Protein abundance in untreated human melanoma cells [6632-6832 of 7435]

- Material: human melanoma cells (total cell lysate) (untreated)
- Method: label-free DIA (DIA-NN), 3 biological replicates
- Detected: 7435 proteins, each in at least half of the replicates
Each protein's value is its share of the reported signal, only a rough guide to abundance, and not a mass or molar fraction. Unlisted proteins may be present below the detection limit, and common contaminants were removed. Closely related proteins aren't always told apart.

NDUFB5 (NADH dehydrogenase [ubiquinone] 1 beta subcomplex subunit 5, mitochondrial) [O43674]: 2.9 ppm; BICD1 (Protein bicaudal D homolog 1) [Q96G01]: 2.9 ppm, detected in 2 of 3; MCAT (Malonyl-CoA-acyl carrier protein transacylase, mitochondrial) [Q8IVS2]: 2.9 ppm; ZBTB20 (Zinc finger and BTB domain-containing protein 20) [Q9HC78]: 2.9 ppm; TNKS (Poly [ADP-ribose] polymerase tankyrase-1) [O95271]: 2.9 ppm; ARHGAP21 (Rho GTPase-activating protein 21) [Q5T5U3]: 2.9 ppm; PKNOX1 (Homeobox protein PKNOX1) [P55347]: 2.9 ppm; ATXN7L3 (Ataxin-7-like protein 3) [Q14CW9]: 2.9 ppm; ARHGAP12 (Rho GTPase-activating protein 12) [Q8IWW6]: 2.9 ppm; FOLH1B (Putative N-acetylated-alpha-linked acidic dipeptidase) [Q9HBA9]: 2.9 ppm, detected in 2 of 3; USP36 (Ubiquitin carboxyl-terminal hydrolase 36) [Q9P275]: 2.9 ppm, detected in 2 of 3; PSEN1 (Presenilin-1) [P49768]: 2.9 ppm; TMEM135 (Transmembrane protein 135) [Q86UB9]: 2.9 ppm, detected in 2 of 3; TAF9B (Transcription initiation factor TFIID subunit 9B) [Q9HBM6]: 2.9 ppm; C6orf120 (UPF0669 protein C6orf120) [Q7Z4R8]: 2.9 ppm; SEMA6B (Semaphorin-6B) [Q9H3T3]: 2.9 ppm; PTER (N-acetyltaurine hydrolase) [Q96BW5]: 2.9 ppm; FOXD3 (Forkhead box protein D3) [Q9UJU5]: 2.9 ppm; CCM2 (Cerebral cavernous malformations 2 protein) [Q9BSQ5]: 2.9 ppm; SARM1 (NAD(+) hydrolase SARM1) [Q6SZW1]: 2.9 ppm; MZT1 (Mitotic-spindle organizing protein 1) [Q08AG7]: 2.9 ppm; CDC42EP3 (Cdc42 effector protein 3) [Q9UKI2]: 2.9 ppm; ZNF507 (Zinc finger protein 507) [Q8TCN5]: 2.8 ppm; MCRS1 (Microspherule protein 1) [Q96EZ8]: 2.8 ppm; LRIF1 (Ligand-dependent nuclear receptor-interacting factor 1) [Q5T3J3]: 2.8 ppm, detected in 2 of 3; TAF8 (Transcription initiation factor TFIID subunit 8) [Q7Z7C8]: 2.8 ppm.
DHTKD1 (2-oxoadipate dehydrogenase complex component E1) [Q96HY7]: 2.8 ppm; DPY19L3 (Protein C-mannosyl-transferase DPY19L3) [Q6ZPD9]: 2.8 ppm, detected in 2 of 3; MTMR10 (Myotubularin-related protein 10) [Q9NXD2]: 2.8 ppm; STEAP3 (Metalloreductase STEAP3) [Q658P3]: 2.8 ppm, detected in 2 of 3; GIMAP2 (GTPase IMAP family member 2) [Q9UG22]: 2.8 ppm; DDX11 (ATP-dependent DNA helicase DDX11) [Q96FC9]: 2.8 ppm; DNAJC19 (Mitochondrial import inner membrane translocase subunit TIM14) [Q96DA6]: 2.8 ppm; TFPI2 (Tissue factor pathway inhibitor 2) [P48307]: 2.8 ppm; CROT (Peroxisomal carnitine O-octanoyltransferase) [Q9UKG9]: 2.8 ppm; LHFPL2 (LHFPL tetraspan subfamily member 2 protein) [Q6ZUX7]: 2.8 ppm; NUDT6 (Nucleoside diphosphate-linked moiety X motif 6) [P53370]: 2.8 ppm; PJA1 (E3 ubiquitin-protein ligase Praja-1) [Q8NG27]: 2.8 ppm; NHS (Actin remodeling regulator NHS) [Q6T4R5]: 2.8 ppm; TGFBR2 (TGF-beta receptor type-2) [P37173]: 2.8 ppm, detected in 2 of 3; MGAT4B (Alpha-1,3-mannosyl-glycoprotein 4-beta-N-acetylglucosaminyltransferase B) [Q9UQ53]: 2.8 ppm; RNF216 (E3 ubiquitin-protein ligase RNF216) [Q9NWF9]: 2.7 ppm; ZNF511 (Zinc finger protein 511) [Q8NB15]: 2.7 ppm; B3GNT2 (N-acetyllactosaminide beta-1,3-N-acetylglucosaminyltransferase 2) [Q9NY97]: 2.7 ppm; REEP3 (Receptor expression-enhancing protein 3) [Q6NUK4]: 2.7 ppm, detected in 2 of 3; BRI3BP (BRI3-binding protein) [Q8WY22]: 2.7 ppm; GHITM (Growth hormone-inducible transmembrane protein) [Q9H3K2]: 2.7 ppm; PRRX1 (Paired mesoderm homeobox protein 1) [P54821]: 2.7 ppm; DGKH (Diacylglycerol kinase eta) [Q86XP1]: 2.7 ppm, detected in 2 of 3; SCOC (Short coiled-coil protein) [Q9UIL1]: 2.7 ppm; RUNX1 (Runt-related transcription factor 1) [Q01196]: 2.7 ppm; PCGF6 (Polycomb group RING finger protein 6) [Q9BYE7]: 2.7 ppm.
SCO2 (Protein SCO2 homolog, mitochondrial) [O43819]: 2.7 ppm; CEP43 (Centrosomal protein 43) [O95684]: 2.7 ppm; TEPSIN (AP-4 complex accessory subunit Tepsin) [Q96N21]: 2.7 ppm; DNAAF2 (Protein kintoun) [Q9NVR5]: 2.7 ppm; ETNPPL (Ethanolamine-phosphate phospho-lyase) [Q8TBG4]: 2.7 ppm; DYNC2I2 (Cytoplasmic dynein 2 intermediate chain 2) [Q96EX3]: 2.7 ppm; NFYA (Nuclear transcription factor Y subunit alpha) [P23511]: 2.7 ppm; PDE1C (Dual specificity calcium/calmodulin-dependent 3',5'-cyclic nucleotide phosphodiesterase 1C) [Q14123]: 2.7 ppm; SLC25A20 (Mitochondrial carnitine/acylcarnitine carrier protein) [O43772]: 2.7 ppm, detected in 2 of 3; PPP1R9A (Neurabin-1) [Q9ULJ8]: 2.7 ppm; MPHOSPH10 (U3 small nucleolar ribonucleoprotein protein MPP10) [O00566]: 2.7 ppm; SDR39U1 (Epimerase family protein SDR39U1) [Q9NRG7]: 2.6 ppm; CNST (Consortin) [Q6PJW8]: 2.6 ppm; NSL1 (Kinetochore-associated protein NSL1 homolog) [Q96IY1]: 2.6 ppm, detected in 2 of 3; ZBTB4 (Zinc finger and BTB domain-containing protein 4) [Q9P1Z0]: 2.6 ppm; TRA2A (Transformer-2 protein homolog alpha) [Q13595]: 2.6 ppm; CBS (Cystathionine beta-synthase) [P35520]: 2.6 ppm; CAMLG (Guided entry of tail-anchored proteins factor CAMLG) [P49069]: 2.6 ppm, detected in 2 of 3; SLC35E1 (Solute carrier family 35 member E1) [Q96K37]: 2.6 ppm; MMS22L (Protein MMS22-like) [Q6ZRQ5]: 2.6 ppm; FNBP1L (Formin-binding protein 1-like) [Q5T0N5]: 2.6 ppm; TMEM184B (Transmembrane protein 184B) [Q9Y519]: 2.6 ppm, detected in 2 of 3; MTFR1 (Mitochondrial fission regulator 1) [Q15390]: 2.6 ppm; GET1 (Guided entry of tail-anchored proteins factor 1) [O00258]: 2.6 ppm, detected in 2 of 3; PCNT (Pericentrin) [O95613]: 2.6 ppm; DCAF12 (DDB1- and CUL4-associated factor 12) [Q5T6F0]: 2.6 ppm.
GPR89A/GPR89B (Golgi pH regulator A) [B7ZAQ6]: 2.6 ppm, detected in 2 of 3; BBS4 (BBSome complex member BBS4) [Q96RK4]: 2.6 ppm; BNC2 (Zinc finger protein basonuclin-2) [Q6ZN30]: 2.6 ppm; KMT2B (Histone-lysine N-methyltransferase 2B) [Q9UMN6]: 2.6 ppm; L1CAM (Neural cell adhesion molecule L1) [P32004]: 2.6 ppm, detected in 2 of 3; ZNF444 (Zinc finger protein 444) [Q8N0Y2]: 2.6 ppm; TMEM120A (Transmembrane protein 120A) [Q9BXJ8]: 2.6 ppm, detected in 2 of 3; RBM47 (RNA-binding protein 47) [A0AV96]: 2.6 ppm; PLCD3 (1-phosphatidylinositol 4,5-bisphosphate phosphodiesterase delta-3) [Q8N3E9]: 2.6 ppm; MTERF3 (Transcription termination factor 3, mitochondrial) [Q96E29]: 2.6 ppm; CPNE2 (Copine-2) [Q96FN4]: 2.6 ppm, detected in 2 of 3; ARMC5 (Armadillo repeat-containing protein 5) [Q96C12]: 2.6 ppm; RAB3IP (Rab-3A-interacting protein) [Q96QF0]: 2.6 ppm; ORC6 (Origin recognition complex subunit 6) [Q9Y5N6]: 2.6 ppm; WASF3 (Actin-binding protein WASF3) [Q9UPY6]: 2.6 ppm; PRAG1 (Inactive tyrosine-protein kinase PRAG1) [Q86YV5]: 2.6 ppm; RCCD1 (RCC1 domain-containing protein 1) [A6NED2]: 2.6 ppm; CHEK1 (Serine/threonine-protein kinase Chk1) [O14757]: 2.6 ppm; B4GALT6 (Beta-1,4-galactosyltransferase 6) [Q9UBX8]: 2.6 ppm, detected in 2 of 3; DAAM2 (Disheveled-associated activator of morphogenesis 2) [Q86T65]: 2.6 ppm, detected in 2 of 3; HLA-F (HLA class I histocompatibility antigen, alpha chain F) [P30511]: 2.6 ppm, detected in 2 of 3; ZNF687 (Zinc finger protein 687) [Q8N1G0]: 2.6 ppm; ESRP2 (Epithelial splicing regulatory protein 2) [Q9H6T0]: 2.6 ppm; TAB3 (TGF-beta-activated kinase 1 and MAP3K7-binding protein 3) [Q8N5C8]: 2.6 ppm; FAM76A (Protein FAM76A) [Q8TAV0]: 2.6 ppm; TMEM131L (Transmembrane protein 131-like) [A2VDJ0]: 2.6 ppm, detected in 2 of 3.
DCUN1D3 (DCN1-like protein 3) [Q8IWE4]: 2.6 ppm; PLEKHH1 (Pleckstrin homology domain-containing family H member 1) [Q9ULM0]: 2.6 ppm; HIVEP2 (Transcription factor HIVEP2) [P31629]: 2.6 ppm; NDUFA6 (NADH dehydrogenase [ubiquinone] 1 alpha subcomplex subunit 6) [P56556]: 2.6 ppm; NPAT (Protein NPAT) [Q14207]: 2.6 ppm; EAF1 (ELL-associated factor 1) [Q96JC9]: 2.6 ppm; DIRAS1 (GTP-binding protein Di-Ras1) [O95057]: 2.6 ppm, detected in 2 of 3; NDC1 (Nucleoporin NDC1) [Q9BTX1]: 2.5 ppm; AP4B1 (AP-4 complex subunit beta-1) [Q9Y6B7]: 2.5 ppm; PPIAL4C (Peptidyl-prolyl cis-trans isomerase A-like 4C) [A0A0B4J2A2]: 2.5 ppm; WDR74 (WD repeat-containing protein 74) [Q6RFH5]: 2.5 ppm, detected in 2 of 3; FAM234B (Protein FAM234B) [A2RU67]: 2.5 ppm; CEP72 (Centrosomal protein of 72 kDa) [Q9P209]: 2.5 ppm; FBXO2 (F-box only protein 2) [Q9UK22]: 2.5 ppm; DCAF5 (DDB1- and CUL4-associated factor 5) [Q96JK2]: 2.5 ppm; ATG14 (Beclin 1-associated autophagy-related key regulator) [Q6ZNE5]: 2.5 ppm; NLGN1 (Neuroligin-1) [Q8N2Q7]: 2.5 ppm; BRIP1 (Fanconi anemia group J protein) [Q9BX63]: 2.5 ppm; CENPH (Centromere protein H) [Q9H3R5]: 2.5 ppm; NDUFA9 (NADH dehydrogenase [ubiquinone] 1 alpha subcomplex subunit 9, mitochondrial) [Q16795]: 2.5 ppm, detected in 2 of 3; ARRDC3 (Arrestin domain-containing protein 3) [Q96B67]: 2.5 ppm; B3GALT6 (Beta-1,3-galactosyltransferase 6) [Q96L58]: 2.5 ppm; EDIL3 (EGF-like repeat and discoidin I-like domain-containing protein 3) [O43854]: 2.5 ppm, detected in 2 of 3; FAM111A (Serine protease FAM111A) [Q96PZ2]: 2.5 ppm; BCKDK (Branched-chain alpha-ketoacid dehydrogenase kinase) [O14874]: 2.5 ppm; FOSL1 (Fos-related antigen 1) [P15407]: 2.5 ppm, detected in 2 of 3.
RTP4 (Receptor-transporting protein 4) [Q96DX8]: 2.5 ppm; ITPR2 (Inositol 1,4,5-trisphosphate-gated calcium channel ITPR2) [Q14571]: 2.5 ppm; PPP1R12B (Protein phosphatase 1 regulatory subunit 12B) [O60237]: 2.5 ppm; C1orf21 (Uncharacterized protein C1orf21) [Q9H246]: 2.4 ppm; MX1 (Interferon-induced GTP-binding protein Mx1) [P20591]: 2.4 ppm, detected in 2 of 3; NOC3L (Nucleolar complex protein 3 homolog) [Q8WTT2]: 2.4 ppm, detected in 2 of 3; VGF (Neurosecretory protein VGF) [O15240]: 2.4 ppm; ARHGEF5 (Rho guanine nucleotide exchange factor 5) [Q12774]: 2.4 ppm; CDON (Cell adhesion molecule-related/down-regulated by oncogenes) [Q4KMG0]: 2.4 ppm, detected in 2 of 3; VTI1A (Vesicle transport through interaction with t-SNAREs homolog 1A) [Q96AJ9]: 2.4 ppm; SH3PXD2A (SH3 and PX domain-containing protein 2A) [Q5TCZ1]: 2.4 ppm; SLC12A7 (Solute carrier family 12 member 7) [Q9Y666]: 2.4 ppm; SNX29 (Sorting nexin-29) [Q8TEQ0]: 2.4 ppm; CCDC9B (Coiled-coil domain-containing protein 9B) [Q6ZUT6]: 2.4 ppm; PRDM10 (PR domain zinc finger protein 10) [Q9NQV6]: 2.4 ppm; MTMR4 (Phosphatidylinositol-3,5-bisphosphate 3-phosphatase MTMR4) [Q9NYA4]: 2.4 ppm, detected in 2 of 3; HSPA12A (Heat shock 70 kDa protein 12A) [O43301]: 2.4 ppm; EMC9 (ER membrane protein complex subunit 9) [Q9Y3B6]: 2.4 ppm, detected in 2 of 3; ADGRA3 (Adhesion G protein-coupled receptor A3) [Q8IWK6]: 2.4 ppm, detected in 2 of 3; TSPAN10 (Tetraspanin-10) [Q9H1Z9]: 2.4 ppm; TBC1D20 (TBC1 domain family member 20) [Q96BZ9]: 2.4 ppm; DGKZ (Diacylglycerol kinase zeta) [Q13574]: 2.4 ppm; ARHGAP29 (Rho GTPase-activating protein 29) [Q52LW3]: 2.4 ppm, detected in 2 of 3; ZBTB1 (Zinc finger and BTB domain-containing protein 1) [Q9Y2K1]: 2.4 ppm; BRD3 (Bromodomain-containing protein 3) [Q15059]: 2.4 ppm, detected in 2 of 3; KLHL8 (Kelch-like protein 8) [Q9P2G9]: 2.4 ppm.
CENPU (Centromere protein U) [Q71F23]: 2.4 ppm; C1orf198 (Uncharacterized protein C1orf198) [Q9H425]: 2.4 ppm; ING1 (Inhibitor of growth protein 1) [Q9UK53]: 2.4 ppm; MTPAP (Poly(A) RNA polymerase, mitochondrial) [Q9NVV4]: 2.4 ppm; MED9 (Mediator of RNA polymerase II transcription subunit 9) [Q9NWA0]: 2.4 ppm; TRIM34 (E3 ubiquitin-protein ligase TRIM34) [Q9BYJ4]: 2.4 ppm; KIF3C (Kinesin-like protein KIF3C) [O14782]: 2.4 ppm, detected in 2 of 3; SLC39A7 (Zinc transporter SLC39A7) [Q92504]: 2.4 ppm; OXLD1 (Oxidoreductase-like domain-containing protein 1) [Q5BKU9]: 2.4 ppm; COX11 (Cytochrome c oxidase assembly protein COX11, mitochondrial) [Q9Y6N1]: 2.4 ppm; SLC9A8 (Sodium/hydrogen exchanger 8) [Q9Y2E8]: 2.4 ppm; BBS7 (BBSome complex member BBS7) [Q8IWZ6]: 2.4 ppm; MIER3 (Mesoderm induction early response protein 3) [Q7Z3K6]: 2.4 ppm; TRAF4 (TNF receptor-associated factor 4) [Q9BUZ4]: 2.4 ppm, detected in 2 of 3; TAF1 (Transcription initiation factor TFIID subunit 1) [P21675]: 2.3 ppm; FEZ2 (Fasciculation and elongation protein zeta-2) [Q9UHY8]: 2.3 ppm; ELAC1 (Zinc phosphodiesterase ELAC protein 1) [Q9H777]: 2.3 ppm; MED28 (Mediator of RNA polymerase II transcription subunit 28) [Q9H204]: 2.3 ppm, detected in 2 of 3; P3H3 (Prolyl 3-hydroxylase 3) [Q8IVL6]: 2.3 ppm; SLC19A2 (Thiamine transporter 1) [O60779]: 2.3 ppm, detected in 2 of 3; RAB11FIP5 (Rab11 family-interacting protein 5) [Q9BXF6]: 2.3 ppm; OAF (Out at first protein homolog) [Q86UD1]: 2.3 ppm, detected in 2 of 3; MCOLN2 (Mucolipin-2) [Q8IZK6]: 2.3 ppm, detected in 2 of 3; PRKAB2 (5'-AMP-activated protein kinase subunit beta-2) [O43741]: 2.3 ppm; IFT80 (Intraflagellar transport protein 80 homolog) [Q9P2H3]: 2.3 ppm; ZWINT (Outer kinetochore KNL1 complex subunit ZWINT) [O95229]: 2.3 ppm, detected in 2 of 3.
FBXO6 (F-box only protein 6) [Q9NRD1]: 2.3 ppm; UQCC1 (Ubiquinol-cytochrome c reductase complex assembly factor 1) [Q9NVA1]: 2.3 ppm, detected in 2 of 3; LIN37 (Protein lin-37 homolog) [Q96GY3]: 2.3 ppm; SCN1B (Sodium channel regulatory subunit beta-1) [Q07699]: 2.3 ppm; ENPP1 (Ectonucleotide pyrophosphatase/phosphodiesterase family member 1) [P22413]: 2.3 ppm; YIPF2 (Protein YIPF2) [Q9BWQ6]: 2.3 ppm; CASC3 (Protein CASC3) [O15234]: 2.3 ppm; ZZZ3 (ZZ-type zinc finger-containing protein 3) [Q8IYH5]: 2.3 ppm; IFT70A (Intraflagellar transport protein 70A) [Q86WT1]: 2.3 ppm; EYA4 (Protein phosphatase EYA4) [O95677]: 2.3 ppm; SNAP47 (Synaptosomal-associated protein 47) [Q5SQN1]: 2.3 ppm; CORO1A (Coronin-1A) [P31146]: 2.3 ppm; PHLDB2 (Pleckstrin homology-like domain family B member 2) [Q86SQ0]: 2.3 ppm; TNFRSF1A (Tumor necrosis factor receptor superfamily member 1A) [P19438]: 2.3 ppm; MYO9A (Unconventional myosin-IXa) [B2RTY4]: 2.3 ppm; ACAP3 (Arf-GAP with coiled-coil, ANK repeat and PH domain-containing protein 3) [Q96P50]: 2.3 ppm; MME (Neprilysin) [P08473]: 2.3 ppm, detected in 2 of 3; SLC9A7 (Sodium/hydrogen exchanger 7) [Q96T83]: 2.3 ppm; MED31 (Mediator of RNA polymerase II transcription subunit 31) [Q9Y3C7]: 2.3 ppm.